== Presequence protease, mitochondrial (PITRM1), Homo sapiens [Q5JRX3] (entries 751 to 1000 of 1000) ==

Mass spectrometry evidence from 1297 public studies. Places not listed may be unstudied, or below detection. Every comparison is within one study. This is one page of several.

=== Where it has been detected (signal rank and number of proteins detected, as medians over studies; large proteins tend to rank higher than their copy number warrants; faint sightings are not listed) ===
• kidney organoids  no. 2900 of 4200 (1 study)
• jejunal mucosa  no. 3700 of 6400 (1 study)
• NIH:OVCAR-3 cells  no. 3400 of 4900 (1 study)
• iPSC-derived dopaminergic neurons  no. 5300 of 8800 (1 study)

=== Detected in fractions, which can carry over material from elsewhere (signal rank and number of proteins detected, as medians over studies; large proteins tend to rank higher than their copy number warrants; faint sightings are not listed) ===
• PC-3 cells, membranes  no. 84 of 4600 (1 study)
• adipocytes, mitochondria  no. 100 of 2000 (1 study)
• HEK293 cells, mitochondria  no. 150 of 2900 (7 studies, 80 to 730)
• K562 cells, mitochondria  no. 160 of 3100 (1 study)
• fibroblasts, mitochondria  no. 150 of 2300 (1 study)
• SH-SY5Y cells, mitochondria  no. 170 of 3000 (1 study)
• fibroblasts, organelles  no. 280 of 6700 (1 study)
• MCF7 cells, membrane and organelle fraction  no. 170 of 1800 (1 study)
• fibroblasts, organelles (Homo sapiens with Murine respirovirus)  no. 350 of 6700 (1 study)
• fibroblasts, nucleus  no. 360 of 6600 (1 study)
• HCT116 cells, mitochondria  no. 140 of 1000 (1 study)
• fibroblasts, nucleus (Homo sapiens with Murine respirovirus)  no. 380 of 6600 (1 study)
• umbilical vein endothelial cells, mitochondria  no. 280 of 2900 (1 study)
• PC-3 cells, extracellular vesicles  no. 320 of 3600 (1 study)
• LAPC-4 cells, extracellular vesicles  no. 400 of 5600 (1 study)
• HEK293T cells, mitochondria  no. 280 of 2800 (3 studies, 250 to 360)
• plasma cells, cell surface  no. 320 of 3500 (1 study)
• MIA PaCa-2 cells, soluble fraction  no. 260 of 2000 (1 study)
• HEK293 cells, soluble fraction  no. 400 of 4300 (1 study)
• U2OS cells, mitochondria  no. 290 of 2100 (1 study)
• cerebral cortex, synaptoneurosomes  no. 460 of 5400 (1 study)
• HEK293T cells, mitoribosomes  no. 160 of 580 (1 study)
• DOK cells, migrasomes  no. 340 of 2300 (1 study)
• umbilical vein endothelial cells, mitochondria (Homo sapiens with Acinetobacter baumannii)  no. 370 of 2600 (1 study)
• brain, sarkosyl-insoluble fraction  no. 400 of 2500 (1 study)
• H1299 cells, nuclear inclusions  no. 470 of 3300 (1 study)
• Huh7 cells, cytoplasm  no. 630 of 5700 (1 study)
• fibroblasts, mitochondria-enriched membranes  no. 480 of 3100 (1 study)
• trophectoderm stem cells, nanovesicles  no. 400 of 2100 (1 study)
• HAP1 cells, mitochondria  no. 460 of 2700 (1 study)
• MOLM-13 cells, mitochondria  no. 400 of 2100 (1 study)
• K562 cells, NP-40-soluble fraction  no. 640 of 5400 (1 study)
• iPSC-derived cortical neurons, insoluble fraction  no. 500 of 3200 (1 study)
• retinal pigment epithelium, mitochondria-enriched fraction  no. 570 of 4100 (1 study)
• glioblastoma cells, mitochondria-associated membranes  no. 790 of 7500 (1 study)
• metastatic melanoma tissue, extracellular vesicles  no. 710 of 6000 (1 study)
• angular gyrus, sarkosyl-insoluble fraction  no. 820 of 7500 (1 study)
• RPE1 cells, chromatin  no. 670 of 4600 (1 study)
• IMR-90 cells, soluble fraction  no. 870 of 7100 (1 study)
• engineered vascular tissue, soluble extract  no. 940 of 8100 (1 study)
• HEK293 cells, nucleoplasm  no. 660 of 3700 (2 studies, 650 to 660)
• HEK293T cells, FUS droplets  no. 600 of 2400 (1 study)
• HUVEC, culture medium  no. 740 of 3100 (1 study)
• HEK293 cells, exported nanoparticle-condensate complexes  no. 690 of 2500 (1 study)
• spinal cord, synaptoneurosomes  no. 1000 of 5500 (1 study)
• engineered vascular tissue, ECM-enriched extract (guanidine)  no. 1200 of 7800 (1 study)
• IMR-90 cells, insoluble fraction  no. 1200 of 7300 (1 study)
• lung cancer cell lines, culture medium  no. 900 of 4100 (1 study)
• pancreatic cancer cell lines, cell surface  no. 840 of 3600 (1 study)
• cancer-associated fibroblasts, culture medium  no. 910 of 4100 (1 study)
• HEK293F cells, microsomes  no. 870 of 3500 (1 study)
• HNSCC cell lines, culture medium  no. 810 of 3000 (1 study)
• brain microvascular endothelial cells, extracellular vesicles  no. 820 of 2900 (1 study)
• naive pluripotent stem cells, chromatin  no. 1100 of 5600 (1 study)
• K562 cells, lysosomes  no. 950 of 3700 (1 study)
• virions (Zaire ebolavirus with Homo sapiens)  no. 920 of 3300 (1 study)
• HEK293T cells, microsomes  no. 1300 of 6400 (1 study)
• U2OS cells, mitochondrial membranes  no. 1000 of 3600 (1 study)
• HCT116 cells, nucleus  no. 1100 of 4700 (1 study)
• white matter, extracellular vesicles  no. 1000 of 3500 (1 study)
• MDA-MB-231 cells, membranes  no. 1100 of 4300 (1 study)
• angular gyrus, Sarkosyl-soluble fraction  no. 1100 of 4000 (1 study)
• LNCaP cells, extracellular vesicles  no. 1100 of 3800 (1 study)
• pancreatic cancer cell lines, culture medium  no. 1200 of 4100 (1 study)
• K562 cells, lysosomal insoluble fraction  no. 1100 of 3600 (1 study)
• HBEC34-KT cells, culture medium  no. 1400 of 5000 (1 study)
• HEK293F cells, cytoplasm  no. 1600 of 5700 (1 study)
• fibroblasts, cytosol  no. 1800 of 6100 (1 study)

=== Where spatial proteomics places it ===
• mitochondrion  U2OS cells, Flp-In 293 cells, MRC-5 cells, fibroblasts, HFFF2 cells, liver, SGBS adipocytes, THP-1 cells, iPSC-CMs, CFBE41o- cells, A549 cells

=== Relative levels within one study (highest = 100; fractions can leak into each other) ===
• biliary tract cancer cell lines 100, kidney cancer cell lines 72, prostate cancer cell lines 70, endometrium cancer cell lines 67, down to haematopoietic and lymphoid cancer cell lines 35
• HBMEC/ciB cells plasma membrane 100, HBMEC/ciB cells crude membranes 89, hCMEC/D3 cells plasma membrane 55, hCMEC/D3 cells crude membranes 46
• HCC70 cells 100, HCC1954 cells 78, MCF7 cells 74, HCC1187 cells 71, down to SK-BR-3 cells 43
• HCC1143 cells 100, HCC38 cells 97, MDA-MB-157 cells 77, MCF7 cells 64, down to CAL-51 cells 46
• HCC2157 cells 100, SUM185PE cells 48, MDA-MB-231 cells 44, BT-549 cells 44, down to MDA-MB-453 cells 38
• foreskin fibroblasts 100, induced pluripotent stem cells 37, embryoid bodies 36
• HT-29 cells 100, RKO cells 66, induced pluripotent stem cells 39
• foreskin fibroblasts 100, embryoid bodies 45, embryonic stem cells 40
• foreskin fibroblasts 100, embryoid bodies 47, embryonic stem cells 46
• Caki-2 cells 100, ECRF24 cells 46, A-498 cells 33, Caki-1 cells 22, down to ACHN cells 20
• Kasumi-1 cells 100, U-937 cells 65, EOL-1 cells 59, ME-1 cells 56, down to PL-21 cells 13
• SK-MEL-1 cells 100, SK-MEL-3 cells 46, RPMI-7951 cells 42, SH-4 cells 39, down to A375 cells 27
• ALL-PO cells 100, Kasumi-10 cells 94, MN-60 cells 87, BE-13 cells 76, down to PF-382 cells 42
• KYSE-270 cells 100, SU.86.86 cells 51, TT cells 46, COR-L24 cells 12
• foreskin fibroblasts 100, 2102Ep cells 11, embryonic stem cells 6
• NUGC cells 100, MKN cells 44, HFE cells 22
• HUVEC 100, iPSC-derived endothelial cells 68, induced pluripotent stem cells 12
• fractions of trophectoderm stem cells: nanovesicles 100, whole 50
• HEK293T cells 100, CAL-33 cells 93, Jurkat cells 66, SK-N-AS cells 44
• RPE1 cells 100, HEK293T cells 80, HCT116 cells 43, U2OS cells 29
• SNU-387 cells 100, HuH-6 cells 65, SNU-182 cells 63, PH5CH hepatocytes 62, down to Huh7 cells 24
• NCI-H1975 cells 100, MCF7 cells 85, NCI-H2030 cells 84, SK-MEL-2 cells 68, down to SK-MEL-147 cells 40
• SW1990 cells 100, MIA PaCa-2 cells 89, PANC-1 cells 65, AsPC-1 cells 63, down to Panc 10.05 cells 13
• LNCaP cells 100, MCF7 cells 85, A549 cells 79, Jurkat cells 55, down to U2OS cells 16
• SNU-387 cells 100, Huh-6 cells 66, SNU-182 cells 64, PH5CH cells 63, down to Huh7 cells 24
• astrocytes 100, GIN8 cells 75, GIN31 cells 46, GIN28 cells 41
• astrocytes membranes 100, GIN8 cells membranes 65, GIN28 cells membranes 36, GIN31 cells membranes 36
• pancreatic stellate cells 100, PANC-1 cells 50, PANC-1 and stellate cell co-culture 49
• pancreatic stellate cells 100, PANC-1 and stellate cell co-culture 40, PANC-1 cells 38
• KURAMOCHI cells 100, OVSAHO cells 74, JHOC-5 cells 63, SK-OV-3 cells 61, down to A2780 cells 22
• fractions of neural stem cells: cytosol 100, whole 86, nucleus 34
• MOLM-16 cells 100, K562 cells 66, NOMO-1 cells 35
• MCF10A cells 100, BT-549 cells 41, MDA-MB-231 cells 35
• fractions of HEK293T cells: whole 100, microsomes 26, REEP5-positive ER membrane vesicles 16
• fractions of HEK293T cells: whole 100, SEC61b-positive ER membrane vesicles 44, microsomes 33
• fractions of MDA-MB-231 cells: motile vesicles 100, blebbisomes 43, large extracellular vesicles 28, small extracellular vesicles 9

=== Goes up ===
• 10-week cortical organoids differentiated from human induced pluripotent stem cells vs human induced pluripotent stem cells (UCLiOO017-A-1 line) | cortical organoids (IDMA medium) vs undifferentiated iPSCs | 2× (n=3)
• 10-week cortical organoids differentiated from human induced pluripotent stem cells vs human induced pluripotent stem cells (UCLiOO017-A-1 line) | cortical organoids (BrainPhys medium) vs undifferentiated iPSCs | 3× (n=3)
• adipocytes differentiated in culture from stromal vascular fraction cells of human subcutaneous adipose tissue | rosiglitazone vs solvent control | 2.5× (n=7)
• microdissected parenchymal regions of pancreas from pancreatic ductal adenocarcinoma patients | neoplastic parenchyma vs histologically healthy acinar parenchyma | 1.6× (n=9)
• laser-microdissected epithelial cells from human fallopian tube lesions and high-grade serous carcinoma | invasive carcinoma vs FOXJ1-negative epithelium | 1.7× (n=6)
• human HCT116 colorectal cancer cells | miR-497-5p mimic vs negative control mimic | 1.7× (n=3)
• human induced pluripotent stem cells undergoing hepatogenic differentiation | day 12 of hepatogenic differentiation vs day 0 undifferentiated | 1.9× (n=4)
• human induced pluripotent stem cells undergoing hepatogenic differentiation | day 12 of HC3X differentiation vs day 0 undifferentiated | 2× (n=4)
• human induced pluripotent stem cells undergoing hepatogenic differentiation | day 20 of HC3X differentiation vs day 0 undifferentiated | 2.2× (n=4)
• human HMC3 microglial cells | narciclasine (24 h) vs DMSO | 1.6× (n=3)
• human HMC3 microglial cells | Torin2 (24 h) vs DMSO | 1.6× (n=3)
• human IMR-32 neuroblastoma cells stably transduced with shRNA lentivirus | PHLDA1 silencing vs control shRNA | 1.6× (n=5)
• induced hepatocytes differentiated from human iPSCs in culture vs human induced pluripotent stem cells | induced hepatocytes vs iPSCs, both control | 1.8× (n=5)
• human hiPSC-derived Ngn2-induced neurons vs human hiPSCs | Ngn2-induced neurons (18 days) vs hiPSCs | 2.8× (n=2)
• H9 human embryonic stem cells differentiating into induced neurons by NGN2 induction | day 4 vs day 0 of neuronal differentiation | 1.3× (n=2)
• H9 human embryonic stem cells differentiating into induced neurons by NGN2 induction | day 8 vs day 0 of neuronal differentiation | 1.3× (n=2)
• H9 human embryonic stem cells differentiating into induced neurons by NGN2 induction | day 10 vs day 0 of neuronal differentiation | 1.3× (n=2)
• H9 human embryonic stem cells differentiating into induced neurons by NGN2 induction | day 12 vs day 0 of neuronal differentiation | 1.3× (n=2)
• human iPSC-derived NGN2-induced glial-free excitatory neurons (igNeurons) differentiated from iPSCs | day 40 neurons vs undifferentiated iPSCs | 2.3× (n=3)
• human iPSC-derived cells carrying doxycycline-inducible NGN2, cultured feeder-free | day 7 of neuronal induction vs undifferentiated iPSCs | 2× (n=3)
• human iPSC-derived cells carrying doxycycline-inducible NGN2, cultured feeder-free | day 14 of neuronal induction vs undifferentiated iPSCs | 2.3× (n=3)
• small extracellular vesicles from the supernatant of human iPSC-derived astrocytes | JC polyomavirus infection (day 21) vs mock infection | 1.7× (n=4)
• human iPSC-derived cardiomyocytes | day 60 vs day 5 of maturation, wild type | 3.1× (n=3)
• human iPSC-derived cardiomyocytes | day 60 vs day 5 of maturation, cTnC D65A mutant | 3.1× (n=3)
• human iPSC-derived endothelial cells vs human induced pluripotent stem cells | iPSC-derived endothelial cells (day 21) vs undifferentiated iPSCs | 5.5× (n=3)
• human induced pluripotent stem cells differentiated into keratinocytes in culture | day 17 of differentiation vs day 0 | 2.4× (n=5)
• human KOLF2.1J iPSCs differentiated into neurons in culture | day 7 of neuronal differentiation vs undifferentiated iPSCs | 1.6× (n=5)
• human KOLF2.1J iPSCs differentiated into neurons in culture | day 10 of neuronal differentiation vs undifferentiated iPSCs | 1.8× (n=5)
• human KOLF2.1J iPSCs differentiated into neurons in culture | day 14 of neuronal differentiation vs undifferentiated iPSCs | 1.8× (n=5)
• human KOLF2.1J iPSCs differentiated into neurons in culture | day 21 of neuronal differentiation vs undifferentiated iPSCs | 1.9× (n=5)
• human KOLF2.1J iPSCs differentiated into neurons in culture | day 28 of neuronal differentiation vs undifferentiated iPSCs | 1.7× (n=5)
• human NGN3-inducible iPSC-derived neurons (NGN3m line) differentiated in culture | day 5 vs day 0 of doxycycline-induced NGN3 differentiation | 2.1× (n=3)
• human NGN3-inducible iPSC-derived neurons (NGN3m line) differentiated in culture | day 5 vs day 3 of doxycycline-induced NGN3 differentiation | 1.7× (n=3)
• human Ff-I01 iPSCs differentiated into hepatocyte-like cells in 2D culture | day 7 of differentiation vs day 0 iPSCs | 1.4× (n=3)
• human Ff-I01 iPSCs differentiated into hepatocyte-like cells in 2D culture | day 9 of differentiation vs day 0 iPSCs | 1.3× (n=3)
• human Ff-I01 iPSCs differentiated into hepatocyte-like cells in 2D culture | day 11 of differentiation vs day 0 iPSCs | 1.5× (n=3)
• human Ff-I01 iPSCs differentiated into hepatocyte-like cells in 2D culture | day 13 of differentiation vs day 0 iPSCs | 2.6× (n=3); this study has 2 more such comparisons
• liver tissue from patients with hepatocellular carcinoma | hepatocellular carcinoma tumor vs adjacent non-tumor tissue | 1.6× (n=124)
• RIPA-soluble protein fraction of human liver tissue | severe alcohol-related hepatitis vs healthy liver | 1.5× (n=11)
• RIPA-soluble protein fraction of human liver tissue | alcohol-related cirrhosis vs healthy liver | 1.6× (n=11)
• human LNCaP cells grown in charcoal-stripped serum medium | 10 nM R1881 vs ethanol vehicle | 1.6× (n=3)
• human macrophages cultured on type I collagen | M2a vs M1 polarization, both in 2D culture | 2.3× (n=2)
• human MCF-7 breast cancer cells FACS-sorted from 3D spheroids | co-culture with neural progenitor cells vs spheroids alone | 1.7× (n=4)
• human MDA-MB-231 breast cancer cells | palbociclib (7 days) vs DMSO, in serum-containing medium | 1.4× (n=2)
• human MDA-MB-231 breast cancer cells | palbociclib (7 days) vs DMSO, serum-free medium for the last 24 h | 1.4× (n=3)
• human MDA-MB-231 triple-negative breast cancer cells | radioresistant vs parental (radiosensitive) | 1.6× (n=3)
• human MM.1S multiple myeloma cells | E14 (1 µM, 18 h) vs DMSO | 2× (n=4)
• surface proteins of human monocyte-derived macrophages differentiated in culture from CD14+ blood monocytes | interleukin-4 (M2a polarisation) vs M-CSF-only control | 2.3× (n=2)
• pancreatic cells differentiated in vitro from human embryonic stem cell line HUES8 | day 59 duct-like organoids vs day 13 pancreatic progenitors | 1.5× (n=3)
• human RPE1 cells arrested in G1 with palbociclib | enlarged cells vs contact-inhibited cells, both in palbociclib for 6 days | 1.4× (n=3)
• human SH-SY5Y neuroblastoma cells | retinoic acid (7 days) vs vehicle | quantified only in RA 7 d (n=3)
• human SH-SY5Y neuroblastoma cells | FT671 vs DMSO, undifferentiated | 1.9× (n=3)
• human SH-SY5Y neuroblastoma cells | retinoic acid in 10% FBS for 6 days vs undifferentiated | 1.7× (n=3)
• human SH-SY5Y neuroblastoma cells | retinoic acid then retinoic acid plus TPA in 10% FBS for 6 days vs undifferentiated | 1.6× (n=3)
• patient-derived SU-DIPGXIII diffuse midline glioma cells | FB23-2 (8 µM, 24 h) vs DMSO | 1.6× (n=3)
• culture supernatant of human THP-1 cells | TNF plus cycloheximide (4 h) vs before treatment | 2.8× (n=4)
• PMA-differentiated human THP-1 macrophages vs human THP-1 cells | PMA-differentiated M0 macrophages vs undifferentiated THP-1 monocytes | 2.1× (n=3)
• human UM-Chor1 chordoma cells expressing Cas9 | TBXT-inhibiting DARPin D4 vs control DARPin E3_5, both with non-targeting sgRNA | 1.7× (n=3)
• human WaGa Merkel cell carcinoma cells | TA shRNA knockdown vs no knockdown, both with doxycycline for 9 days | 1.9× (n=3)
• human WaGa Merkel cell carcinoma cells | TA shRNA knockdown vs wild type (10 days) | 1.7× (n=3)

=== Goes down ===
• human 22Rv1 prostate cancer cells vs human RWPE-1 benign prostate epithelial cells | 22Rv1 prostate cancer cells vs benign RWPE-1 cells, both in MEM | 1.8× (n=3)
• human A673 Ewing sarcoma cells | 3D culture vs 2D adherent culture, control shGFP cells | 1.3× (n=3)
• brain organoids derived from human induced pluripotent stem cells | prototypic OROV BeAn infection vs mock | 1.7× (n=3)
• human BT-549 breast cancer cells vs human MCF-10A breast epithelial cells | BT-549 triple-negative breast cancer cells vs non-tumorigenic MCF-10A cells | 2.4× (n=9)
• human BxPC-3 pancreatic ductal adenocarcinoma cells | RS-35d (20 µM, 24 h) vs DMSO vehicle | 1.9× (n=3)
• human C3A hepatocellular carcinoma cells | 3D culture vs 2D culture | 1.8× (n=3)
• human HEK293T cells | MLN4924 vs DMSO in complete medium | 1.7× (n=4)
• human HEK293T cells | MLN4924 vs DMSO in cysteine-free medium | 1.5× (n=4)
• hepatic progenitor cells (day 9 of differentiation) derived from human embryonic stem cells | HNF4A DNA-binding domain deletion vs wild type, at day 9 | 2.4× (n=4)
• hepatic progenitor cells (day 9 of differentiation) derived from human embryonic stem cells | HNF4A SUMO consensus motif mutant (K365R, D367A) vs wild type, at day 9 | 1.5× (n=4)
• immature hepatocytes (day 16 of differentiation) derived from human embryonic stem cells | HNF4A DNA-binding domain deletion vs wild type, at day 16 | 2.8× (n=4)
• human HT-29 colorectal adenocarcinoma cells | 25 µM mitragynine (24 h) vs DMSO vehicle | 1.7× (n=5)
• human HT-29 colorectal adenocarcinoma cells | 50 µM mitragynine (24 h) vs DMSO vehicle | 1.8× (n=5)
• human imBMEP-A immortalized bone marrow erythroid progenitor cells | day 7 vs day 0 of differentiation | 1.9× (n=8)
• proliferative early-passage human IMR90 lung fibroblasts | hydrogen peroxide (2 h, lysed 24 h later) vs untreated | 1.6× (n=3)
• human induced pluripotent stem cells 201B7 vs human dermal fibroblasts HDF1388 in culture | iPSC 201B7 vs parental dermal fibroblasts | 2.8× (n=3)
• human jejunal enteroids derived from adult stem cells | basal-out suspension culture vs Matrigel culture, both in differentiation medium for 6 days | 1.6× (n=4)
• human jejunal enteroids derived from adult stem cells | apical-out suspension culture vs Matrigel culture, both in differentiation medium for 6 days | 1.7× (n=4)
• human K029A melanoma cells | chronic BRAF-inhibitor resistant vs parental, both DMSO-treated | 1.7× (n=3)
• membrane proteins from human lung adenocarcinoma cell lines | CL1-5 cell line vs CL1-0 cell line | 1.7× (n=3)
• human MDA-MB-231 breast cancer cells | PLXNB2 siRNA knockdown vs control siRNA, both as clusters | 1.5× (n=3)
• human MDA-MB-231 triple-negative breast cancer cells | TR-57 (150 nM, 48 h) vs DMSO vehicle | 6.3× (n=11)
• human MDA-MB-231 breast cancer cells vs human MCF-10A breast epithelial cells | MDA-MB-231 triple-negative breast cancer cells vs non-tumorigenic MCF-10A cells | 2.8× (n=9)
• WHO grade I meningioma tumour tissue from patients | formalin-fixed paraffin-embedded vs fresh frozen preservation | 1.8× (n=8)
• monocyte-derived myeloid cells from healthy human blood donors | CAF-induced MDSC vs immature dendritic cells | 1.8× (n=3)
• immortalized human skeletal muscle cells (7304.1 line) in differentiation medium | USP18 knockdown vs control siRNA, both in differentiation medium | 1.6× (n=3)
• human OE33 oesophageal adenocarcinoma cells | radioresistant OE33R vs parental radiosensitive OE33P | 1.8× (n=4)
• human ReNcell neural stem cells differentiated into neurons | day 8 vs day 0 of neuronal induction, 2D culture | 1.4× (n=2)
• human ReNcell neural stem cells differentiated into neurons | day 3 vs day 0 of neuronal induction, 3D culture | 1.5× (n=2)
• human ReNcell neural stem cells differentiated into neurons | day 18 vs day 0 of neuronal induction, 3D culture | 1.4× (n=2)
• human SH-SY5Y neuroblastoma cells infected with Trypanosoma cruzi | ST8Sia2 siRNA silencing vs transfection reagent alone, both infected with T. cruzi | quantified only in control (n=3)
• sonicate fluid from arthroplasty components removed at revision surgery from people | periprosthetic joint infection vs non-infectious arthroplasty failure | 2.4× (n=24)
• human WERI-RB1 retinoblastoma cells | etoposide-resistant WERI-ETOR vs parental WERI-RB1 | 1.9× (n=5)

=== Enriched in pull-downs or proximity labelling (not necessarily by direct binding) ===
• neutravidin pull-downs of clicked probe-labeled proteins from human epithelial cancer cells | x-alk-IAA probe with UV vs DMSO vehicle | 2.6× (n=4)
• streptavidin pull-downs of biotinylated proteins from human HCT116 cells | BioID2-CLUH vs GFP-BioID2 | quantified only in BioID2-CLUH (n=3)
• streptavidin pull-downs of probe-labeled proteins from HEK293 cell lysate | 10 µM P2:9 probe vs DMSO without probe | 12× (n=4, technical repeats)
• streptavidin pull-downs of biotinylated proteins from mitochondria of human HEK293 Flp-In T-REx cells expressing BirA* fusions | GTPBP8-BirA* vs mitochondrial targeting sequence-BirA* control | 5.5× (n=3)
• streptavidin pull-downs of biotinylated proteins from mitochondria of human HEK293 Flp-In T-REx cells expressing BirA* fusions | GTPBP8 S124A-BirA* vs mitochondrial targeting sequence-BirA* control | 4.4× (n=3)
• streptavidin pull-downs of biotin-labelled proteins from human HEK293 cells expressing mitochondrial matrix-targeted APEX2 | MTS-APEX2 labelling pull-down vs negative control | quantified only in MTS-APEX2 (n=3)
• anti-HA pull-downs from human HEK293 cells | CPOX-HA pull-down vs mock | 2.2× (n=4)
• human HEK293T cells, nucleus proximity-labeling samples | BmTyr with Cu labeling vs untransfected | quantified only in BmTyr Cu (n=3)
• antibody-guided proximity-labeling pull-downs from human HEK293T cells | anti-SSBP1 antibody vs control IgG | 8.4× (n=3)
• antibody-guided proximity-labeling pull-downs from human HEK293T cells | anti-TOMM20 antibody vs control IgG | 6× (n=3)
• anti-GFP pull-downs from human HEK293T cells transiently expressing split-Venus fragments | FAM134C homodimer pull-down vs Venus fragments alone | 3.1× (n=3)
• streptavidin pull-downs of APEX2-biotinylated proteins from human HEK293T cells | lysosomal APEX2 (LAMP1) vs cytosolic APEX2 (NES) | 2.9× (n=3)
• anti-HA pull-downs from human HEK293T AIFM1 knockout cells | AIFM1-HA pull-down vs mock | quantified only in AIFM1-HA (n=4)
• streptavidin pull-downs from methanol-fixed human HEK293T cells expressing profilin 1 variants, labelled in trans with antibody-APEX2 | SunTag-tagged PFN1 C71G vs untagged PFN1 C71G | 2× (n=3)
• streptavidin pull-downs from human MDA-MB-468 cells | LOX-BioID pull-down vs control pull-down | quantified only in LOX BioID (n=3)
• biotin-azide Neutravidin pull-downs of photo-crosslinked probe-labelled proteins from human SJSA-1 cells | OP-1 probe (10 µM) vs null probe (20 µM) | quantified only in OP-1 probe (n=4)
• biotin-neutravidin enrichments of photo-crosslinked, clicked proteins from human SJSA-1 osteosarcoma cells | probe PP-2 vs parent compound without probe | quantified only in probe (n=4)
• surface-biotinylated proteins from human U-87 MG glioblastoma cells | biotin-labelled surface pull-down vs no-biotin control | quantified only in U87 biotin (n=3)

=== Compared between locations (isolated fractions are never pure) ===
• Homo sapiens | embryonal carcinoma cells vs foreskin fibroblasts | 7.6× lower (n=3)
• Homo sapiens | primary adipocytes vs stromal vascular fraction | 1.6× higher (n=7)
• extracellular vesicles isolated by density gradient from postmortem brain tissue of individuals with Alzheimer's disease | density fraction 7 (mitochondria-enriched EVs) vs fraction 4 (endo-lysosomal-enriched EVs) | 2.4× higher (n=8)
• Homo sapiens culture medium | CAF secretome vs colorectal cancer cell secretome | 1.5× higher (n=9)
• Homo sapiens CD4+ T cells | membrane/organelle fraction vs cytosol, resting cells | 4× higher (n=3)
• Homo sapiens cultured cells | nucleus vs cytoplasm in mock-infected cells | 20× lower (n=4)
• Homo sapiens | embryonic stem cells vs foreskin fibroblasts | 15× lower (n=3)
• laser-capture microdissected formalin-fixed lung tissue from humans | epithelium overlying fibroblastic foci vs IPF alveoli | 2.9× higher (n=11)
• Homo sapiens | fibroblasts vs embryonic stem cells | 3.2× higher (n=3)
• Homo sapiens | fibroblasts vs iPSCs | 2.7× higher (n=3)
• Homo sapiens | foreskin fibroblasts vs H9 embryonic stem cells | 2.4× higher (n=3)
• Homo sapiens | foreskin fibroblasts vs HS980 embryonic stem cells | 2.2× higher (n=3)
• Homo sapiens foreskin fibroblasts | nuclear vs cytoplasmic fraction, mock-infected | 7.5× lower (n=3)
• Homo sapiens plasma membrane | HBMEC/ciB vs hCMEC/D3 plasma membrane | 1.6× higher (n=3)
• Homo sapiens HEK293F cells | nuclear fraction vs cytoplasmic fraction | 4.7× lower (n=4)
• human HEK293T cells expressing cleavable epitope-tagged REEP5 | microsomes vs cell lysate | 3.8× lower (n=3)
• human HEK293T cells expressing cleavable epitope-tagged SEC61b | microsomes vs cell lysate | 3× lower (n=3)
• Homo sapiens | HLE cells vs PH5CH hepatocytes | 1.5× lower (n=3)
• Homo sapiens | HT-29 cells vs iPSCs | 2.6× higher (n=3)
• Homo sapiens | Huh-7 Lunet hepatoma cells vs HEK293 cells | 8.9× lower (n=4)
• Homo sapiens | HUVECs vs iPSCs | 7.9× higher (n=3)
• Homo sapiens | KURAMOCHI vs NIHOVCAR3 cells | 4.3× higher (n=6)
• Homo sapiens | KURAMOCHI vs CAOV3 cells | 1.8× higher (n=6)
• extracellular vesicles from human MDA-MB-231 breast cancer cells | MoVes vs small EVs | 12× higher (n=3)
• human neural stem cells | nucleus vs whole cell input | 2.5× lower (n=4)
• human neural stem cells | nucleus vs cytosol | 2.8× lower (n=4)
• Homo sapiens | hSYN1::dTomato+ neurons vs SOX2::EGFP+ progenitors at day 40 | 1.6× higher (n=3)
• Homo sapiens | hSYN1::dTomato+ neurons vs SOX2::EGFP+ progenitors at day 60 | 1.4× higher (n=3)
• Homo sapiens | PC3 vs 22RV1 cells, both vehicle controls in full medium | 4.3× higher (n=2)
• Homo sapiens | RKO cells vs iPSCs | 1.7× higher (n=3)